# KIN28 Serine/threonine-protein kinase KIN28 in Saccharomyces cerevisiae

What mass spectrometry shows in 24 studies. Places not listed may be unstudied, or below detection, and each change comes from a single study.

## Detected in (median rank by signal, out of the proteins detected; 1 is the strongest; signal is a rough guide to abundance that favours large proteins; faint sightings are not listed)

* cultured cells — #2300 of 4000 (22 studies, middle half 1900 to 2500)

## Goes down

* Zeocin vs untreated, in wild-type cells — chromatin fraction of alpha-factor G1-arrested Saccharomyces cerevisiae cells — 1.6× (n=3)

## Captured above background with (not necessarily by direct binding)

* Mcm4-GFP pull-down vs untagged control, both with MMS — GFP-trap pull-downs from Saccharomyces cerevisiae W303 cells — quantified only in Mcm4-GFP, MMS (n=3)